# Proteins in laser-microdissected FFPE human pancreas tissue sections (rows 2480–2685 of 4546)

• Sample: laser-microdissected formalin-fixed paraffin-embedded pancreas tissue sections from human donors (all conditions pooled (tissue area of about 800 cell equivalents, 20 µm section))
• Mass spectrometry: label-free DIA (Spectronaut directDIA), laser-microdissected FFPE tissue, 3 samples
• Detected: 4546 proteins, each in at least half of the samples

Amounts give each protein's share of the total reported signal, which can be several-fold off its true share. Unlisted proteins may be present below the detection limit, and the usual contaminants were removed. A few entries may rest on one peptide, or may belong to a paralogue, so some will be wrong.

TBC1D24 (TBC1 domain family member 24) [Q9ULP9]: 80 ppm; PLXNB2 (Plexin-B2) [O15031]: 80 ppm; TOMM34 (Mitochondrial import receptor subunit TOM34) [Q15785]: 80 ppm; PLCB1 (1-phosphatidylinositol 4,5-bisphosphate phosphodiesterase beta-1) [Q9NQ66]: 80 ppm; EEF2K (Eukaryotic elongation factor 2 kinase) [O00418]: 80 ppm; ZW10 (Centromere/kinetochore protein zw10 homolog) [O43264]: 80 ppm; TPD52L1 (Tumor protein D53) [Q16890]: 80 ppm; SUGT1 (Protein SGT1 homolog) [Q9Y2Z0]: 80 ppm; ELAC2 (Zinc phosphodiesterase ELAC protein 2) [Q9BQ52]: 80 ppm; RAB1A (Ras-related protein Rab-1A) [P62820]: 80 ppm; ATP6V1G1 (V-type proton ATPase subunit G 1) [O75348]: 80 ppm; HSPA14 (Heat shock 70 kDa protein 14) [Q0VDF9]: 80 ppm; GAPVD1 (GTPase-activating protein and VPS9 domain-containing protein 1) [Q14C86]: 80 ppm; RBPJL (Recombining binding protein suppressor of hairless-like protein) [Q9UBG7]: 80 ppm; VWA1 (von Willebrand factor A domain-containing protein 1) [Q6PCB0]: 80 ppm; ME3 (NADP-dependent malic enzyme, mitochondrial) [Q16798]: 80 ppm.
MYO6 (Unconventional myosin-VI) [Q9UM54]: 80 ppm; SON (Protein SON) [P18583]: 79 ppm; COBL (Protein cordon-bleu) [O75128]: 79 ppm; SLC4A1 (Band 3 anion transport protein) [P02730]: 79 ppm; ILKAP (Integrin-linked kinase-associated serine/threonine phosphatase 2C) [Q9H0C8]: 79 ppm; ARHGEF10L (Rho guanine nucleotide exchange factor 10-like protein) [Q9HCE6]: 79 ppm; SF3B1 (Splicing factor 3B subunit 1) [O75533]: 79 ppm; GAMT (Guanidinoacetate N-methyltransferase) [Q14353]: 79 ppm; MYCBP2 (E3 ubiquitin-protein ligase MYCBP2) [O75592]: 79 ppm; RNF40 (E3 ubiquitin-protein ligase BRE1B) [O75150]: 79 ppm; LSM14A (Protein LSM14 homolog A) [Q8ND56]: 79 ppm; RTCA (RNA 3'-terminal phosphate cyclase) [O00442]: 79 ppm; CCZ1B/CCZ1 (Vacuolar fusion protein CCZ1 homolog B) [P86790]: 79 ppm; LYPLAL1 (Lysophospholipase-like protein 1) [Q5VWZ2]: 79 ppm; CLIP1 (CAP-Gly domain-containing linker protein 1) [P30622]: 79 ppm; CSNK2A2 (Casein kinase II subunit alpha') [P19784]: 79 ppm.
PFKP (ATP-dependent 6-phosphofructokinase, platelet type) [Q01813]: 79 ppm; UCKL1 (Uridine-cytidine kinase-like 1) [Q9NWZ5]: 79 ppm; MAN2B1 (Lysosomal alpha-mannosidase) [O00754]: 79 ppm; DSC2 (Desmocollin-2) [Q02487]: 79 ppm; FMNL1 (Formin-like protein 1) [O95466]: 79 ppm; UBE2G2 (Ubiquitin-conjugating enzyme E2 G2) [P60604]: 79 ppm; COG1 (Conserved oligomeric Golgi complex subunit 1) [Q8WTW3]: 79 ppm; CRYAB (Alpha-crystallin B chain) [P02511]: 79 ppm; KIF3A (Kinesin-like protein KIF3A) [Q9Y496]: 79 ppm; NBN (Nibrin) [O60934]: 79 ppm; PUF60 (Poly(U)-binding-splicing factor PUF60) [Q9UHX1]: 79 ppm; GHDC (GH3 domain-containing protein) [Q8N2G8]: 79 ppm; WBP2 (WW domain-binding protein 2) [Q969T9]: 79 ppm; PLTP (Phospholipid transfer protein) [P55058]: 79 ppm; WDR37 (WD repeat-containing protein 37) [Q9Y2I8]: 79 ppm; POLR2C (DNA-directed RNA polymerase II subunit RPB3) [P19387]: 79 ppm.
DIS3L2 (DIS3-like exonuclease 2) [Q8IYB7]: 79 ppm; POLDIP2 (Polymerase delta-interacting protein 2) [Q9Y2S7]: 79 ppm; RBPMS (RNA-binding protein with multiple splicing) [Q93062]: 78 ppm; REEP5 (Receptor expression-enhancing protein 5) [Q00765]: 78 ppm; CPSF3 (Cleavage and polyadenylation specificity factor subunit 3) [Q9UKF6]: 78 ppm; MAP1LC3B2/MAP1LC3B (Microtubule-associated protein 1 light chain 3 beta 2) [A6NCE7]: 78 ppm; PDLIM4 (PDZ and LIM domain protein 4) [P50479]: 78 ppm; WDR18 (WD repeat-containing protein 18) [Q9BV38]: 78 ppm; FKBP1A (Peptidyl-prolyl cis-trans isomerase FKBP1A) [P62942]: 78 ppm; TENT5C (Terminal nucleotidyltransferase 5C) [Q5VWP2]: 78 ppm; G3BP2 (Ras GTPase-activating protein-binding protein 2) [Q9UN86]: 78 ppm; ARRB1 (Beta-arrestin-1) [P49407]: 78 ppm; MFN2 (Mitofusin-2) [O95140]: 78 ppm; SNRPE (Small nuclear ribonucleoprotein E) [P62304]: 78 ppm; DYNC1LI1 (Cytoplasmic dynein 1 light intermediate chain 1) [Q9Y6G9]: 78 ppm; XRCC1 (DNA repair protein XRCC1) [P18887]: 78 ppm.
EEFSEC (Selenocysteine-specific elongation factor) [P57772]: 78 ppm; BPHL (Serine hydrolase BPHL) [Q86WA6]: 78 ppm; DAG1 (Dystroglycan 1) [Q14118]: 78 ppm; FN3KRP (Ketosamine-3-kinase) [Q9HA64]: 78 ppm; EFR3A (Protein EFR3 homolog A) [Q14156]: 78 ppm; PRKAR2B (cAMP-dependent protein kinase type II-beta regulatory subunit) [P31323]: 78 ppm; LAMC3 (Laminin subunit gamma-3) [Q9Y6N6]: 78 ppm; VARS2 (Valine--tRNA ligase, mitochondrial) [Q5ST30]: 78 ppm; STK39 (STE20/SPS1-related proline-alanine-rich protein kinase) [Q9UEW8]: 78 ppm; TES (Testin) [Q9UGI8]: 78 ppm; CUL7 (Cullin-7) [Q14999]: 78 ppm; NSUN2 (RNA cytosine C(5)-methyltransferase NSUN2) [Q08J23]: 77 ppm; KIAA1217 (Sickle tail protein homolog) [Q5T5P2]: 77 ppm; MRPL20 (Large ribosomal subunit protein bL20m) [Q9BYC9]: 77 ppm; PDAP1 (28 kDa heat- and acid-stable phosphoprotein) [Q13442]: 77 ppm; CNNM3 (Metal transporter CNNM3) [Q8NE01]: 77 ppm.
AVL9 (Late secretory pathway protein AVL9 homolog) [Q8NBF6]: 77 ppm; UFM1 (Ubiquitin-fold modifier 1) [P61960]: 77 ppm; PCYT1A (Choline-phosphate cytidylyltransferase A) [P49585]: 77 ppm; PWP1 (Periodic tryptophan protein 1 homolog) [Q13610]: 77 ppm; DNTTIP2 (Deoxynucleotidyltransferase terminal-interacting protein 2) [Q5QJE6]: 77 ppm; LSM2 (U6 snRNA-associated Sm-like protein LSm2) [Q9Y333]: 77 ppm; PI4KA (Phosphatidylinositol 4-kinase alpha) [P42356]: 77 ppm; PARD6B (Partitioning defective 6 homolog beta) [Q9BYG5]: 77 ppm; TNXB (Tenascin-X) [P22105]: 77 ppm; SF3A3 (Splicing factor 3A subunit 3) [Q12874]: 77 ppm; QPCTL (Glutaminyl-peptide cyclotransferase-like protein) [Q9NXS2]: 77 ppm; KHDRBS1 (KH domain-containing, RNA-binding, signal transduction-associated protein 1) [Q07666]: 77 ppm; ACTR2 (Actin-related protein 2) [P61160]: 77 ppm; STX12 (Syntaxin-12) [Q86Y82]: 77 ppm; ACTR1A (Alpha-centractin) [P61163]: 77 ppm; SCCPDH (Saccharopine dehydrogenase-like oxidoreductase) [Q8NBX0]: 77 ppm.
PTX3 (Pentraxin-related protein PTX3) [P26022]: 77 ppm; NUP54 (Nucleoporin p54) [Q7Z3B4]: 77 ppm; MIOS (GATOR2 complex protein MIOS) [Q9NXC5]: 77 ppm; PIGS (GPI-anchor transamidase component PIGS) [Q96S52]: 77 ppm; SPG7 (Mitochondrial inner membrane m-AAA protease component paraplegin) [Q9UQ90]: 77 ppm; SUPT16H (FACT complex subunit SPT16) [Q9Y5B9]: 77 ppm; NAP1L4 (Nucleosome assembly protein 1-like 4) [Q99733]: 77 ppm; POLR3A (DNA-directed RNA polymerase III subunit RPC1) [O14802]: 76 ppm; ARHGEF37 (Rho guanine nucleotide exchange factor 37) [A1IGU5]: 76 ppm; CSTF2T (Cleavage stimulation factor subunit 2 tau variant) [Q9H0L4]: 76 ppm; BORCS7 (BLOC-1-related complex subunit 7) [Q96B45]: 76 ppm; CD9 (CD9 antigen) [P21926]: 76 ppm; SRSF5 (Serine/arginine-rich splicing factor 5) [Q13243]: 76 ppm; KRR1 (KRR1 small subunit processome component homolog) [Q13601]: 76 ppm; AGTRAP (Type-1 angiotensin II receptor-associated protein) [Q6RW13]: 76 ppm; ZC3H15 (Zinc finger CCCH domain-containing protein 15) [Q8WU90]: 76 ppm.
ABCC4 (ATP-binding cassette sub-family C member 4) [O15439]: 76 ppm; STXBP5 (Syntaxin-binding protein 5) [Q5T5C0]: 76 ppm; GMPR2 (GMP reductase 2) [Q9P2T1]: 76 ppm; COQ5 (2-methoxy-6-polyprenyl-1,4-benzoquinol methylase, mitochondrial) [Q5HYK3]: 76 ppm; SNX18 (Sorting nexin-18) [Q96RF0]: 76 ppm; AGK (Acylglycerol kinase, mitochondrial) [Q53H12]: 76 ppm; EXOC6 (Exocyst complex component 6) [Q8TAG9]: 76 ppm, found in 2 of 3; ZFP42 (Zinc finger protein 42 homolog) [Q96MM3]: 76 ppm; HSPA4L (Heat shock 70 kDa protein 4L) [O95757]: 76 ppm; FAM3C (Protein FAM3C) [Q92520]: 76 ppm; ACADL (Long-chain specific acyl-CoA dehydrogenase, mitochondrial) [P28330]: 76 ppm; TCEA3 (Transcription elongation factor A protein 3) [O75764]: 76 ppm; MAP1LC3C (Microtubule-associated protein 1 light chain 3 gamma) [Q9BXW4]: 76 ppm; RAB4A (Ras-related protein Rab-4A) [P20338]: 76 ppm; TBCD (Tubulin-specific chaperone D) [Q9BTW9]: 76 ppm; GPHN (Gephyrin) [Q9NQX3]: 75 ppm.
RSBN1 (Lysine-specific demethylase 9) [Q5VWQ0]: 75 ppm; SH3YL1 (SH3 domain-containing YSC84-like protein 1) [Q96HL8]: 75 ppm; C19orf25 (UPF0449 protein C19orf25) [Q9UFG5]: 75 ppm; STX18 (Syntaxin-18) [Q9P2W9]: 75 ppm; CDKN1C (Cyclin-dependent kinase inhibitor 1C) [P49918]: 75 ppm; KIF21A (Kinesin-like protein KIF21A) [Q7Z4S6]: 75 ppm; CYBRD1 (Plasma membrane ascorbate-dependent reductase CYBRD1) [Q53TN4]: 75 ppm; DRG1 (Developmentally-regulated GTP-binding protein 1) [Q9Y295]: 75 ppm; HMCN1 (Hemicentin-1) [Q96RW7]: 75 ppm; SIGMAR1 (Sigma non-opioid intracellular receptor 1) [Q99720]: 75 ppm; CD34 (Hematopoietic progenitor cell antigen CD34) [P28906]: 75 ppm; FBXL8 (F-box/LRR-repeat protein 8) [Q96CD0]: 75 ppm; CPA3 (Mast cell carboxypeptidase A) [P15088]: 75 ppm; NACA (Nascent polypeptide-associated complex subunit alpha, muscle-specific form) [E9PAV3]: 75 ppm; NUDT6 (Nucleoside diphosphate-linked moiety X motif 6) [P53370]: 75 ppm; H6PD (GDH/6PGL endoplasmic bifunctional protein) [O95479]: 75 ppm.
FAF1 (FAS-associated factor 1) [Q9UNN5]: 75 ppm; TM9SF4 (Transmembrane 9 superfamily member 4) [Q92544]: 75 ppm; DFFB (DNA fragmentation factor subunit beta) [O76075]: 75 ppm; SCG2 (Secretogranin-2) [P13521]: 75 ppm; IPO8 (Importin-8) [O15397]: 75 ppm; SLC44A2 (Choline transporter-like protein 2) [Q8IWA5]: 75 ppm; MRPL28 (Large ribosomal subunit protein bL28m) [Q13084]: 75 ppm; MCAT (Malonyl-CoA-acyl carrier protein transacylase, mitochondrial) [Q8IVS2]: 75 ppm; STARD7 (StAR-related lipid transfer protein 7, mitochondrial) [Q9NQZ5]: 75 ppm; BIRC6 (Dual E2 ubiquitin-conjugating enzyme/E3 ubiquitin-protein ligase BIRC6) [Q9NR09]: 75 ppm; SORBS3 (Vinexin) [O60504]: 75 ppm; NOP9 (Nucleolar protein 9) [Q86U38]: 75 ppm; PUS1 (Pseudouridylate synthase 1 homolog) [Q9Y606]: 74 ppm; CRIP2 (Cysteine-rich protein 2) [P52943]: 74 ppm; AK1 (Adenylate kinase isoenzyme 1) [P00568]: 74 ppm; GNPDA1 (Glucosamine-6-phosphate deaminase 1) [P46926]: 74 ppm.
GLIPR2 (Golgi-associated plant pathogenesis-related protein 1) [Q9H4G4]: 74 ppm; TF (Serotransferrin) [P02787]: 74 ppm; SGK3 (Serine/threonine-protein kinase Sgk3) [Q96BR1]: 74 ppm; SUPT4H1 (Transcription elongation factor SPT4) [P63272]: 74 ppm; NDUFAF2 (NADH dehydrogenase [ubiquinone] 1 alpha subcomplex assembly factor 2) [Q8N183]: 74 ppm; NUDT10/NUDT11 (Diphosphoinositol polyphosphate phosphohydrolase 3-alpha) [Q8NFP7]: 74 ppm; TGFB1I1 (Transforming growth factor beta-1-induced transcript 1 protein) [O43294]: 74 ppm; OAS3 (2'-5'-oligoadenylate synthase 3) [Q9Y6K5]: 74 ppm; FBXO22 (F-box only protein 22) [Q8NEZ5]: 74 ppm; RDH11 (Retinol dehydrogenase 11) [Q8TC12]: 74 ppm; CDK11B/CDK11A (Cyclin-dependent kinase 11B) [P21127]: 74 ppm; SMARCA5 (SWI/SNF-related matrix-associated actin-dependent regulator of chromatin subfamily A member 5) [O60264]: 74 ppm; IDI1 (Isopentenyl-diphosphate Delta-isomerase 1) [Q13907]: 74 ppm; STX8 (Syntaxin-8) [Q9UNK0]: 74 ppm; UTP20 (Small subunit processome component 20 homolog) [O75691]: 74 ppm; CYRIB (CYFIP-related Rac1 interactor B) [Q9NUQ9]: 74 ppm.
UBE2H (Ubiquitin-conjugating enzyme E2 H) [P62256]: 74 ppm; FNBP1L (Formin-binding protein 1-like) [Q5T0N5]: 74 ppm; UBL5 (Ubiquitin-like protein 5) [Q9BZL1]: 74 ppm; TOMM70 (Mitochondrial import receptor subunit TOM70) [O94826]: 74 ppm; RBM8A (RNA-binding protein 8A) [Q9Y5S9]: 74 ppm; UNC13D (Protein unc-13 homolog D) [Q70J99]: 73 ppm; GOSR2 (Golgi SNAP receptor complex member 2) [O14653]: 73 ppm; CHMP1B (Charged multivesicular body protein 1b) [Q7LBR1]: 73 ppm; NDUFS6 (NADH dehydrogenase [ubiquinone] iron-sulfur protein 6, mitochondrial) [O75380]: 73 ppm; AATF (Protein AATF) [Q9NY61]: 73 ppm; LIG3 (DNA ligase 3) [P49916]: 73 ppm; MRPS18B (Small ribosomal subunit protein mS40) [Q9Y676]: 73 ppm; ARID1A (AT-rich interactive domain-containing protein 1A) [O14497]: 73 ppm; RHBDF1 (Inactive rhomboid protein 1) [Q96CC6]: 73 ppm; MYLK4 (Myosin light chain kinase family member 4) [Q86YV6]: 73 ppm; RPS6KB1 (Ribosomal protein S6 kinase beta-1) [P23443]: 73 ppm.
CBX3 (Chromobox protein homolog 3) [Q13185]: 73 ppm; PDHA2 (Pyruvate dehydrogenase E1 component subunit alpha, testis-specific form, mitochondrial) [P29803]: 73 ppm; TRIM2 (Tripartite motif-containing protein 2) [Q9C040]: 73 ppm; SERPINH1 (Serpin H1) [P50454]: 73 ppm; GRIN2A (Glutamate receptor ionotropic, NMDA 2A) [Q12879]: 73 ppm; CPNE2 (Copine-2) [Q96FN4]: 73 ppm, found in 2 of 3; MPI (Mannose-6-phosphate isomerase) [P34949]: 73 ppm; MRC2 (C-type mannose receptor 2) [Q9UBG0]: 73 ppm; INTS10 (Integrator complex subunit 10) [Q9NVR2]: 73 ppm; TRABD (TraB domain-containing protein) [Q9H4I3]: 73 ppm; NUP214 (Nuclear pore complex protein Nup214) [P35658]: 72 ppm; PDE5A (cGMP-specific 3',5'-cyclic phosphodiesterase) [O76074]: 72 ppm; FCHO2 (F-BAR domain only protein 2) [Q0JRZ9]: 72 ppm; TSC22D4 (TSC22 domain family protein 4) [Q9Y3Q8]: 72 ppm.